== PC 25:0_18:2 ==

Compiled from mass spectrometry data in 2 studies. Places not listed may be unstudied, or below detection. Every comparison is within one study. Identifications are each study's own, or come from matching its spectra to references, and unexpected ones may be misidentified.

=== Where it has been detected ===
skeletal muscle (Danio rerio) | 1 study
ear skin (Mus musculus) | 1 study

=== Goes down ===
Spade vs wild type at 10 weeks [ear skin of mice at 10 weeks of age]: 1.5× (n=3)